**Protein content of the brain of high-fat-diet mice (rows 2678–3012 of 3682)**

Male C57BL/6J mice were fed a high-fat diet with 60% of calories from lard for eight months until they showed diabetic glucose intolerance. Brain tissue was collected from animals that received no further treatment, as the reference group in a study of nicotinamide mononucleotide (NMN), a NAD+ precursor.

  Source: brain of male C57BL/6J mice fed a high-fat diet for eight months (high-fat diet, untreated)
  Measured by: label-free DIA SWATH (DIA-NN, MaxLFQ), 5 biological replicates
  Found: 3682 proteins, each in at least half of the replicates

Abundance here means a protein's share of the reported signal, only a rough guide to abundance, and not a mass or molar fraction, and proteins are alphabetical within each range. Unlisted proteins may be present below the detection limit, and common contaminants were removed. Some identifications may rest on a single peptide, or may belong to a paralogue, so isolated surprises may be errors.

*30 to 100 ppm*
{"gene_name": "Aacs", "protein": "Acetoacetyl-CoA synthetase"}
{"gene_name": "Aamdc", "protein": "Mth938 domain-containing protein"}
{"gene_name": "Aarsd1", "protein": "Alanyl-tRNA editing protein Aarsd1"}
{"gene_name": "Abhd4", "protein": "(Lyso)-N-acylphosphatidylethanolamine lipase"}
{"gene_name": "Abraxas2", "protein": "BRISC complex subunit Abraxas 2"}
{"gene_name": "Acbd3", "protein": "Golgi resident protein GCP60"}
{"gene_name": "Acp6", "protein": "Lysophosphatidic acid phosphatase type 6"}
{"gene_name": "Acsl5", "protein": "Long-chain-fatty-acid--CoA ligase 5"}
{"gene_name": "Adam10", "protein": "Disintegrin and metalloproteinase domain-containing protein 10"}
{"gene_name": "Adck1", "protein": "AarF domain-containing protein kinase 1"}
{"gene_name": "Adgrb1", "protein": "Adhesion G protein-coupled receptor B1"}
{"gene_name": "Ado", "protein": "2-aminoethanethiol dioxygenase"}
{"gene_name": "Agrn", "protein": "Agrin"}
{"gene_name": "Ajm1", "protein": "Apical junction component 1 homolog"}
{"gene_name": "Akt3", "protein": "RAC-gamma serine/threonine-protein kinase"}
{"gene_name": "Alyref", "protein": "THO complex subunit 4"}
{"gene_name": "Ap1s2", "protein": "AP-1 complex subunit sigma-2"}
{"gene_name": "Ap3m1", "protein": "AP-3 complex subunit mu-1"}
{"gene_name": "Ap3s1", "protein": "AP-3 complex subunit sigma-1"}
{"gene_name": "Apoa4", "protein": "Apolipoprotein A-IV"}
{"gene_name": "Appl2", "protein": "DCC-interacting protein 13-beta"}
{"gene_name": "Araf", "protein": "Serine/threonine-protein kinase A-Raf"}
{"gene_name": "Arhgap35", "protein": "Rho GTPase-activating protein 35"}
{"gene_name": "Arhgap39", "protein": "Rho GTPase-activating protein 39"}
{"gene_name": "Armt1", "protein": "Damage-control phosphatase ARMT1"}
{"gene_name": "Arpin", "protein": "Arpin"}
{"gene_name": "Asap2", "protein": "Arf-GAP with SH3 domain, ANK repeat and PH domain-containing protein 2"}
{"gene_name": "Atg16l1", "protein": "Autophagy-related protein 16-1"}
{"gene_name": "Atg9a", "protein": "Autophagy-related protein 9A"}
{"gene_name": "Atp2a1", "protein": "Sarcoplasmic/endoplasmic reticulum calcium ATPase 1"}
{"gene_name": "Atp9a", "protein": "Probable phospholipid-transporting ATPase IIA"}
{"gene_name": "Atxn2l", "protein": "Ataxin-2-like protein"}
{"gene_name": "Bpgm", "protein": "Bisphosphoglycerate mutase"}
{"gene_name": "Brox", "protein": "BRO1 domain-containing protein BROX"}
{"gene_name": "Cacnb1", "protein": "Voltage-dependent L-type calcium channel subunit beta-1"}
{"gene_name": "Capn5", "protein": "Calpain-5"}
{"gene_name": "Cbs", "protein": "Cystathionine beta-synthase"}
{"gene_name": "Ccm2", "protein": "Cerebral cavernous malformations protein 2 homolog"}
{"gene_name": "Cdc42bpa", "protein": "Serine/threonine-protein kinase MRCK alpha"}
{"gene_name": "Cdc42ep4", "protein": "Cdc42 effector protein 4"}
{"gene_name": "Cdc5l", "protein": "Cell division cycle 5-like protein"}
{"gene_name": "Cdk14", "protein": "Cyclin-dependent kinase 14"}
{"gene_name": "Cdkl5", "protein": "Cyclin-dependent kinase-like 5"}
{"gene_name": "Cfap418", "protein": "Cilia- and flagella-associated protein 418"}
{"gene_name": "Chchd2", "protein": "Coiled-coil-helix-coiled-coil-helix domain-containing protein 2"}
{"gene_name": "Chkb", "protein": "Choline/ethanolamine kinase"}
{"gene_name": "Chmp2a", "protein": "Charged multivesicular body protein 2a"}
{"gene_name": "Chmp5", "protein": "Charged multivesicular body protein 5"}
{"gene_name": "Clcn6", "protein": "H(+)/Cl(-) exchange transporter 6"}
{"gene_name": "Clns1a", "protein": "Methylosome subunit pICln"}
{"gene_name": "Clpb", "protein": "Mitochondrial disaggregase"}
{"gene_name": "Cmtr1", "protein": "Cap-specific mRNA (nucleoside-2'-O-)-methyltransferase 1"}
{"gene_name": "Cntn4", "protein": "Contactin-4"}
{"gene_name": "Cog6", "protein": "Conserved oligomeric Golgi complex subunit 6"}
{"gene_name": "Coq3", "protein": "Ubiquinone biosynthesis O-methyltransferase, mitochondrial"}
{"gene_name": "Cp", "protein": "Ceruloplasmin"}
{"gene_name": "Cpne7", "protein": "Copine-7"}
{"gene_name": "Cpsf7", "protein": "Cleavage and polyadenylation specificity factor subunit 7"}
{"gene_name": "Cryzl1", "protein": "Quinone oxidoreductase-like protein 1"}
{"gene_name": "Csad", "protein": "Cysteine sulfinic acid decarboxylase"}
{"gene_name": "Csnk1d", "protein": "Casein kinase I isoform delta"}
{"gene_name": "Cstf2", "protein": "Cleavage stimulation factor subunit 2"}
{"gene_name": "Ctnna1", "protein": "Catenin alpha-1"}
{"gene_name": "Ctnnbl1", "protein": "Beta-catenin-like protein 1"}
{"gene_name": "Ctps1", "protein": "CTP synthase 1"}
{"gene_name": "Cul4a", "protein": "Cullin-4A"}
{"gene_name": "Cutc", "protein": "Copper homeostasis protein cutC homolog"}
{"gene_name": "Dad1", "protein": "Dolichyl-diphosphooligosaccharide--protein glycosyltransferase subunit DAD1"}
{"gene_name": "Ddhd2", "protein": "Triacylglycerol hydrolase DDHD2"}
{"gene_name": "Ddi2", "protein": "Protein DDI1 homolog 2"}
{"gene_name": "Ddx19a", "protein": "ATP-dependent RNA helicase DDX19A"}
{"gene_name": "Ddx46", "protein": "Probable ATP-dependent RNA helicase DDX46"}
{"gene_name": "Dhcr7", "protein": "7-dehydrocholesterol reductase"}
{"gene_name": "Dhx30", "protein": "ATP-dependent RNA helicase DHX30"}
{"gene_name": "Dnajc19", "protein": "Mitochondrial import inner membrane translocase subunit TIM14"}
{"gene_name": "Dnajc9", "protein": "DnaJ homolog subfamily C member 9"}
{"gene_name": "Doc2a", "protein": "Double C2-like domain-containing protein alpha"}
{"gene_name": "Dpp8", "protein": "Dipeptidyl peptidase 8"}
{"gene_name": "Dsg3", "protein": "Desmoglein-3"}
{"gene_name": "Eef1e1", "protein": "Eukaryotic translation elongation factor 1 epsilon-1"}
{"gene_name": "Eif1ax", "protein": "Eukaryotic translation initiation factor 1A, X-chromosomal"}
{"gene_name": "Eif3h", "protein": "Eukaryotic translation initiation factor 3 subunit H"}
{"gene_name": "Eif3m", "protein": "Eukaryotic translation initiation factor 3 subunit M"}
{"gene_name": "Eif5b", "protein": "Eukaryotic translation initiation factor 5B"}
{"gene_name": "Elp1", "protein": "Elongator complex protein 1"}
{"gene_name": "Elp2", "protein": "Elongator complex protein 2"}
{"gene_name": "Emc1", "protein": "ER membrane protein complex subunit 1"}
{"gene_name": "Emd", "protein": "Emerin"}
{"gene_name": "Endod1", "protein": "Endonuclease domain-containing 1 protein"}
{"gene_name": "Enpp5", "protein": "Ectonucleotide pyrophosphatase/phosphodiesterase family member 5"}
{"gene_name": "Entpd2", "protein": "Ectonucleoside triphosphate diphosphohydrolase 2"}
{"gene_name": "Esyt2", "protein": "Extended synaptotagmin-2"}
{"gene_name": "Etnppl", "protein": "Ethanolamine-phosphate phospho-lyase"}
{"gene_name": "Exoc8", "protein": "Exocyst complex component 8"}
{"gene_name": "Fbxo7", "protein": "F-box only protein 7"}
{"gene_name": "Fdx2", "protein": "Ferredoxin-2, mitochondrial"}
{"gene_name": "Fga", "protein": "Fibrinogen alpha chain"}
{"gene_name": "Fmr1", "protein": "Fragile X messenger ribonucleoprotein 1"}
{"gene_name": "Fn3k", "protein": "Fructosamine-3-kinase"}
{"gene_name": "Fnta", "protein": "Protein farnesyltransferase/geranylgeranyltransferase type-1 subunit alpha"}
{"gene_name": "Folh1", "protein": "Glutamate carboxypeptidase 2"}
{"gene_name": "Fry", "protein": "Protein furry homolog"}
{"gene_name": "Fsd1l", "protein": "FSD1-like protein"}
{"gene_name": "Fxyd6", "protein": "FXYD domain-containing ion transport regulator 6"}
{"gene_name": "G3bp1", "protein": "Ras GTPase-activating protein-binding protein 1"}
{"gene_name": "Gabarapl1", "protein": "Gamma-aminobutyric acid receptor-associated protein-like 1"}
{"gene_name": "Get4", "protein": "Golgi to ER traffic protein 4 homolog"}
{"gene_name": "Gfra2", "protein": "GDNF family receptor alpha-2"}
{"gene_name": "Glb1", "protein": "Beta-galactosidase"}
{"gene_name": "Gmppa", "protein": "Mannose-1-phosphate guanylyltransferase regulatory subunit alpha"}
{"gene_name": "Gnb4", "protein": "Guanine nucleotide-binding protein subunit beta-4"}
{"gene_name": "Gnmt", "protein": "Glycine N-methyltransferase"}
{"gene_name": "GOLGA7B", "protein": "Golgin subfamily A member 7B"}
{"gene_name": "Gprc5b", "protein": "G-protein coupled receptor family C group 5 member B"}
{"gene_name": "Grm7", "protein": "Metabotropic glutamate receptor 7"}
{"gene_name": "Gys1", "protein": "Glycogen [starch] synthase, muscle"}
{"gene_name": "H1-0", "protein": "Histone H1.0"}
{"gene_name": "Haao", "protein": "3-hydroxyanthranilate 3,4-dioxygenase"}
{"gene_name": "Haghl", "protein": "Hydroxyacylglutathione hydrolase-like protein"}
{"gene_name": "Hdac6", "protein": "Protein deacetylase HDAC6"}
{"gene_name": "Hephl1", "protein": "Ferroxidase HEPHL1"}
{"gene_name": "Hmgn3", "protein": "High mobility group nucleosome-binding domain-containing protein 3"}
{"gene_name": "Hnrnpul1", "protein": "Heterogeneous nuclear ribonucleoprotein U-like protein 1"}
{"gene_name": "Homer2", "protein": "Homer protein homolog 2"}
{"gene_name": "Hspbp1", "protein": "Hsp70-binding protein 1"}
{"gene_name": "Htatsf1", "protein": "17S U2 SnRNP complex component HTATSF1"}
{"gene_name": "Igkc", "protein": "Immunoglobulin kappa constant"}
{"gene_name": "Igsf9b", "protein": "Protein turtle homolog B"}
{"gene_name": "Ik", "protein": "Protein Red"}
{"gene_name": "Impdh1", "protein": "Inosine-5'-monophosphate dehydrogenase 1"}
{"gene_name": "Ipo9", "protein": "Importin-9"}
{"gene_name": "Iqcb1", "protein": "IQ calmodulin-binding motif-containing protein 1"}
{"gene_name": "Itfg1", "protein": "T-cell immunomodulatory protein"}
{"gene_name": "Itgav", "protein": "Integrin alpha-V"}
{"gene_name": "Itgb1", "protein": "Integrin beta-1"}
{"gene_name": "Itgb8", "protein": "Integrin beta-8"}
{"gene_name": "Kcna6", "protein": "Potassium voltage-gated channel subfamily A member 6"}
{"gene_name": "Khdrbs1", "protein": "KH domain-containing, RNA-binding, signal transduction-associated protein 1"}
{"gene_name": "Kiaa1671", "protein": "Uncharacterized protein KIAA1671"}
{"gene_name": "Kpna4", "protein": "Importin subunit alpha-3"}
{"gene_name": "Krt18", "protein": "Keratin, type I cytoskeletal 18"}
{"gene_name": "Krt19", "protein": "Keratin, type I cytoskeletal 19"}
{"gene_name": "Lactb2", "protein": "Endoribonuclease LACTB2"}
{"gene_name": "Lamtor1", "protein": "Ragulator complex protein LAMTOR1"}
{"gene_name": "Lamtor3", "protein": "Ragulator complex protein LAMTOR3"}
{"gene_name": "Lgi2", "protein": "Leucine-rich repeat LGI family member 2"}
{"gene_name": "Lman2l", "protein": "VIP36-like protein"}
{"gene_name": "Lrrc40", "protein": "Leucine-rich repeat-containing protein 40"}
{"gene_name": "Lrrc4c", "protein": "Leucine-rich repeat-containing protein 4C"}
{"gene_name": "Lsm12", "protein": "Protein LSM12"}
{"gene_name": "Lsm2", "protein": "U6 snRNA-associated Sm-like protein LSm2"}
{"gene_name": "Lyz1", "protein": "Lysozyme C-1"}
{"gene_name": "Maip1", "protein": "m-AAA protease-interacting protein 1, mitochondrial"}
{"gene_name": "Map3k2", "protein": "Mitogen-activated protein kinase kinase kinase 2"}
{"gene_name": "Mars2", "protein": "Methionine--tRNA ligase, mitochondrial"}
{"gene_name": "Mast3", "protein": "Microtubule-associated serine/threonine-protein kinase 3"}
{"gene_name": "Mat1a", "protein": "S-adenosylmethionine synthase isoform type-1"}
{"gene_name": "Mblac2", "protein": "Acyl-coenzyme A thioesterase MBLAC2"}
{"gene_name": "Mboat7", "protein": "Membrane-bound acylglycerophosphatidylinositol O-acyltransferase MBOAT7"}
{"gene_name": "Metap1", "protein": "Methionine aminopeptidase 1"}
{"gene_name": "Metap2", "protein": "Methionine aminopeptidase 2"}
{"gene_name": "Mical3", "protein": "[F-actin]-monooxygenase MICAL3"}
{"gene_name": "Mindy1", "protein": "Ubiquitin carboxyl-terminal hydrolase MINDY-1"}
{"gene_name": "Mix23", "protein": "Protein MIX23"}
{"gene_name": "Mmgt1", "protein": "ER membrane protein complex subunit 5"}
{"gene_name": "Mrpl39", "protein": "Large ribosomal subunit protein mL39"}
{"gene_name": "Mrps17", "protein": "Small ribosomal subunit protein uS17m"}
{"gene_name": "Mrps27", "protein": "Small ribosomal subunit protein mS27"}
{"gene_name": "Mrps9", "protein": "Small ribosomal subunit protein uS9m"}
{"gene_name": "Msi2", "protein": "RNA-binding protein Musashi homolog 2"}
{"gene_name": "Mtmr10", "protein": "Myotubularin-related protein 10"}
{"gene_name": "Myo5b", "protein": "Unconventional myosin-Vb"}
{"gene_name": "Myo6", "protein": "Unconventional myosin-VI"}
{"gene_name": "Naa15", "protein": "N-alpha-acetyltransferase 15, NatA auxiliary subunit"}
{"gene_name": "Nap1l5", "protein": "Nucleosome assembly protein 1-like 5"}
{"gene_name": "Nat8l", "protein": "N-acetylaspartate synthetase"}
{"gene_name": "Ncoa5", "protein": "Nuclear receptor coactivator 5"}
{"gene_name": "Ndufab1", "protein": "Acyl carrier protein, mitochondrial"}
{"gene_name": "Ndufaf2", "protein": "NADH dehydrogenase [ubiquinone] 1 alpha subcomplex assembly factor 2"}
{"gene_name": "Necab1", "protein": "N-terminal EF-hand calcium-binding protein 1"}
{"gene_name": "Nkiras1", "protein": "NF-kappa-B inhibitor-interacting Ras-like protein 1"}
{"gene_name": "Nme3", "protein": "Nucleoside diphosphate kinase 3"}
{"gene_name": "Nmt2", "protein": "Glycylpeptide N-tetradecanoyltransferase 2"}
{"gene_name": "Nolc1", "protein": "Nucleolar and coiled-body phosphoprotein 1"}
{"gene_name": "Nomo1", "protein": "BOS complex subunit NOMO1"}
{"gene_name": "Nploc4", "protein": "Nuclear protein localization protein 4 homolog"}
{"gene_name": "Nqo1", "protein": "NAD(P)H dehydrogenase [quinone] 1"}
{"gene_name": "Nqo2", "protein": "Ribosyldihydronicotinamide dehydrogenase [quinone]"}
{"gene_name": "Nrdc", "protein": "Nardilysin"}
{"gene_name": "Nrgn", "protein": "Neurogranin"}
{"gene_name": "Nsmf", "protein": "NMDA receptor synaptonuclear signaling and neuronal migration factor"}
{"gene_name": "Nt5c3a", "protein": "Cytosolic 5'-nucleotidase 3A"}
{"gene_name": "Ntng1", "protein": "Netrin-G1"}
{"gene_name": "Nudt16", "protein": "U8 snoRNA-decapping enzyme"}
{"gene_name": "Ocrl", "protein": "Inositol polyphosphate 5-phosphatase OCRL"}
{"gene_name": "Olfm2", "protein": "Noelin-2"}
{"gene_name": "Osbpl2", "protein": "Oxysterol-binding protein-related protein 2"}
{"gene_name": "Osbpl6", "protein": "Oxysterol-binding protein-related protein 6"}
{"gene_name": "Oscp1", "protein": "Protein OSCP1"}
{"gene_name": "Oxa1l", "protein": "Mitochondrial inner membrane protein OXA1L"}
{"gene_name": "Pcbp3", "protein": "Poly(rC)-binding protein 3"}
{"gene_name": "Pcyox1l", "protein": "Prenylcysteine oxidase 1-like"}
{"gene_name": "Penk", "protein": "Proenkephalin-A"}
{"gene_name": "Pex5", "protein": "Peroxisomal targeting signal 1 receptor"}
{"gene_name": "Pklr", "protein": "Pyruvate kinase PKLR"}
{"gene_name": "Plin3", "protein": "Perilipin-3"}
{"gene_name": "Pmm2", "protein": "Phosphomannomutase 2"}
{"gene_name": "Pnpla8", "protein": "Calcium-independent phospholipase A2-gamma"}
{"gene_name": "Poldip2", "protein": "Polymerase delta-interacting protein 2"}
{"gene_name": "Ppp1r2", "protein": "Protein phosphatase inhibitor 2"}
{"gene_name": "Prr7", "protein": "Proline-rich protein 7"}
{"gene_name": "Prrc2a", "protein": "Protein PRRC2A"}
{"gene_name": "Psd", "protein": "PH and SEC7 domain-containing protein 1"}
{"gene_name": "Psmb8", "protein": "Proteasome subunit beta type-8"}
{"gene_name": "Psme2", "protein": "Proteasome activator complex subunit 2"}
{"gene_name": "Ptpmt1", "protein": "Phosphatidylglycerophosphatase and protein-tyrosine phosphatase 1"}
{"gene_name": "Ptprn", "protein": "Receptor-type tyrosine-protein phosphatase-like N"}
{"gene_name": "Ptprn2", "protein": "Receptor-type tyrosine-protein phosphatase N2"}
{"gene_name": "Ptrh2", "protein": "Peptidyl-tRNA hydrolase 2, mitochondrial"}
{"gene_name": "Pycr2", "protein": "Pyrroline-5-carboxylate reductase 2"}
{"gene_name": "Rab33a", "protein": "Ras-related protein Rab-33A"}
{"gene_name": "Rabep1", "protein": "Rab GTPase-binding effector protein 1"}
{"gene_name": "Rabgap1", "protein": "Rab GTPase-activating protein 1"}
{"gene_name": "Rabgef1", "protein": "Rab5 GDP/GTP exchange factor"}
{"gene_name": "Rabggtb", "protein": "Geranylgeranyl transferase type-2 subunit beta"}
{"gene_name": "Ralgapb", "protein": "Ral GTPase-activating protein subunit beta"}
{"gene_name": "Ranbp2", "protein": "E3 SUMO-protein ligase RanBP2"}
{"gene_name": "Rasgrf2", "protein": "Ras-specific guanine nucleotide-releasing factor 2"}
{"gene_name": "Rasgrp2", "protein": "RAS guanyl-releasing protein 2"}
{"gene_name": "Rdh11", "protein": "Retinol dehydrogenase 11"}
{"gene_name": "Rdx", "protein": "Radixin"}
{"gene_name": "Reps1", "protein": "RalBP1-associated Eps domain-containing protein 1"}
{"gene_name": "Rfk", "protein": "Riboflavin kinase"}
{"gene_name": "Ric8a", "protein": "Chaperone Ric-8A"}
{"gene_name": "Rilpl1", "protein": "RILP-like protein 1"}
{"gene_name": "Rims3", "protein": "Regulating synaptic membrane exocytosis protein 3"}
{"gene_name": "Rin1", "protein": "Ras and Rab interactor 1"}
{"gene_name": "Rpl17", "protein": "Large ribosomal subunit protein uL22"}
{"gene_name": "Rpl21", "protein": "Large ribosomal subunit protein eL21"}
{"gene_name": "Rpl24", "protein": "Large ribosomal subunit protein eL24"}
{"gene_name": "Rpl28", "protein": "Large ribosomal subunit protein eL28"}
{"gene_name": "Rpl35", "protein": "Large ribosomal subunit protein uL29"}
{"gene_name": "Rpl36", "protein": "Large ribosomal subunit protein eL36"}
{"gene_name": "Rps27", "protein": "Small ribosomal subunit protein eS27"}
{"gene_name": "Rptor", "protein": "Regulatory-associated protein of mTOR"}
{"gene_name": "Sacs", "protein": "Sacsin"}
{"gene_name": "Sarm1", "protein": "NAD(+) hydrolase SARM1"}
{"gene_name": "Sart3", "protein": "Spliceosome associated factor 3, U4/U6 recycling protein"}
{"gene_name": "Scfd1", "protein": "Sec1 family domain-containing protein 1"}
{"gene_name": "Scn8a", "protein": "Sodium channel protein type 8 subunit alpha"}
{"gene_name": "Sec23ip", "protein": "SEC23-interacting protein"}
{"gene_name": "Sec62", "protein": "Translocation protein SEC62"}
{"gene_name": "Serpina1c", "protein": "Alpha-1-antitrypsin 1-3"}
{"gene_name": "Serpina1d", "protein": "Alpha-1-antitrypsin 1-4"}
{"gene_name": "Serpina1e", "protein": "Alpha-1-antitrypsin 1-5"}
{"gene_name": "Serpina3k", "protein": "Serine protease inhibitor A3K"}
{"gene_name": "Setd3", "protein": "Actin-histidine N-methyltransferase"}
{"gene_name": "Sh3kbp1", "protein": "SH3 domain-containing kinase-binding protein 1"}
{"gene_name": "Shisa4", "protein": "Protein shisa-4"}
{"gene_name": "Slc23a2", "protein": "Solute carrier family 23 member 2"}
{"gene_name": "Slc25a25", "protein": "Mitochondrial adenyl nucleotide antiporter SLC25A25"}
{"gene_name": "Slc27a2", "protein": "Long-chain fatty acid transport protein 2"}
{"gene_name": "Slc27a5", "protein": "Long-chain fatty acid transport protein 5"}
{"gene_name": "Slc39a6", "protein": "Zinc transporter ZIP6"}
{"gene_name": "Slc43a2", "protein": "Large neutral amino acids transporter small subunit 4"}
{"gene_name": "Slc4a8", "protein": "Electroneutral sodium bicarbonate exchanger 1"}
{"gene_name": "Slk", "protein": "STE20-like serine/threonine-protein kinase"}
{"gene_name": "Smarcb1", "protein": "SWI/SNF-related matrix-associated actin-dependent regulator of chromatin subfamily B member 1"}
{"gene_name": "Smarcd1", "protein": "SWI/SNF-related matrix-associated actin-dependent regulator of chromatin subfamily D member 1"}
{"gene_name": "Snrnp40", "protein": "U5 small nuclear ribonucleoprotein 40 kDa protein"}
{"gene_name": "Snrpa", "protein": "U1 small nuclear ribonucleoprotein A"}
{"gene_name": "Snrpa1", "protein": "U2 small nuclear ribonucleoprotein A'"}
{"gene_name": "Snx30", "protein": "Sorting nexin-30"}
{"gene_name": "Specc1", "protein": "Cytospin-B"}
{"gene_name": "Spg7", "protein": "Mitochondrial inner membrane m-AAA protease component paraplegin"}
{"gene_name": "Sphk2", "protein": "Sphingosine kinase 2"}
{"gene_name": "Spire1", "protein": "Protein spire homolog 1"}
{"gene_name": "Spryd4", "protein": "SPRY domain-containing protein 4"}
{"gene_name": "Spryd7", "protein": "SPRY domain-containing protein 7"}
{"gene_name": "Sqor", "protein": "Sulfide:quinone oxidoreductase, mitochondrial"}
{"gene_name": "Stard10", "protein": "START domain-containing protein 10"}
{"gene_name": "Stat1", "protein": "Signal transducer and activator of transcription 1"}
{"gene_name": "Stim1", "protein": "Stromal interaction molecule 1"}
{"gene_name": "Stk24", "protein": "Serine/threonine-protein kinase 24"}
{"gene_name": "Stk32c", "protein": "Serine/threonine-protein kinase 32C"}
{"gene_name": "Svop", "protein": "Synaptic vesicle 2-related protein"}
{"gene_name": "Synrg", "protein": "Synergin gamma"}
{"gene_name": "Syt3", "protein": "Synaptotagmin-3"}
{"gene_name": "Taco1", "protein": "Translational activator of cytochrome c oxidase 1"}
{"gene_name": "Tcp11l1", "protein": "T-complex protein 11-like protein 1"}
{"gene_name": "Tdrkh", "protein": "Tudor and KH domain-containing protein"}
{"gene_name": "Tgm2", "protein": "Protein-glutamine gamma-glutamyltransferase 2"}
{"gene_name": "Thumpd1", "protein": "THUMP domain-containing protein 1"}
{"gene_name": "Timm8a1", "protein": "Mitochondrial import inner membrane translocase subunit Tim8 A"}
{"gene_name": "Tk2", "protein": "Thymidine kinase 2, mitochondrial"}
{"gene_name": "Tm9sf3", "protein": "Transmembrane 9 superfamily member 3"}
{"gene_name": "Tmed2", "protein": "Transmembrane emp24 domain-containing protein 2"}
{"gene_name": "Tmem126a", "protein": "Transmembrane protein 126A"}
{"gene_name": "Tmem167a", "protein": "Protein kish-A"}
{"gene_name": "Tmem263", "protein": "Transmembrane protein 263"}
{"gene_name": "Tmsb10", "protein": "Thymosin beta-10"}
{"gene_name": "Tmx1", "protein": "Thioredoxin-related transmembrane protein 1"}
{"gene_name": "Tmx3", "protein": "Protein disulfide-isomerase TMX3"}
{"gene_name": "Tnnt3", "protein": "Troponin T, fast skeletal muscle"}
{"gene_name": "Tomm40", "protein": "Mitochondrial import receptor subunit TOM40 homolog"}
{"gene_name": "Tomm5", "protein": "Mitochondrial import receptor subunit TOM5 homolog"}
{"gene_name": "Tpmt", "protein": "Thiopurine S-methyltransferase"}
{"gene_name": "Trappc11", "protein": "Trafficking protein particle complex subunit 11"}
{"gene_name": "Tsnax", "protein": "Translin-associated protein X"}
{"gene_name": "Ttc39c", "protein": "Tetratricopeptide repeat protein 39C"}
{"gene_name": "Ttc9c", "protein": "Tetratricopeptide repeat protein 9C"}
{"gene_name": "Ttl", "protein": "Tubulin--tyrosine ligase"}
{"gene_name": "Ttyh3", "protein": "Protein tweety homolog 3"}
{"gene_name": "Tubgcp3", "protein": "Gamma-tubulin complex component 3"}
{"gene_name": "Txndc5", "protein": "Thioredoxin domain-containing protein 5"}
{"gene_name": "Ube2v1", "protein": "Ubiquitin-conjugating enzyme E2 variant 1"}
{"gene_name": "Ube4a", "protein": "Ubiquitin conjugation factor E4 A"}
{"gene_name": "Ubxn1", "protein": "UBX domain-containing protein 1"}
{"gene_name": "Uckl1", "protein": "Uridine-cytidine kinase-like 1"}
{"gene_name": "Urod", "protein": "Uroporphyrinogen decarboxylase"}
{"gene_name": "Usp10", "protein": "Ubiquitin carboxyl-terminal hydrolase 10"}
{"gene_name": "Usp8", "protein": "Ubiquitin carboxyl-terminal hydrolase 8"}
{"gene_name": "Vac14", "protein": "Protein VAC14 homolog"}
{"gene_name": "Vps26c", "protein": "Vacuolar protein sorting-associated protein 26C"}
{"gene_name": "Vps33b", "protein": "Vacuolar protein sorting-associated protein 33B"}
{"gene_name": "Vps4b", "protein": "Vacuolar protein sorting-associated protein 4B"}
{"gene_name": "Vps50", "protein": "Syndetin"}
{"gene_name": "Vti1b", "protein": "Vesicle transport through interaction with t-SNAREs homolog 1B"}
{"gene_name": "Washc1", "protein": "WASH complex subunit 1"}
{"gene_name": "Wdr61", "protein": ""}
{"gene_name": "Xpo5", "protein": "Exportin-5"}
{"gene_name": "Zer1", "protein": "Protein zer-1 homolog"}
{"gene_name": "Zfr", "protein": "Zinc finger RNA-binding protein"}
{"gene_name": "Zmpste24", "protein": "CAAX prenyl protease 1 homolog"}
{"gene_name": "Zwint", "protein": "Outer kinetochore KNL1 complex subunit ZWINT"}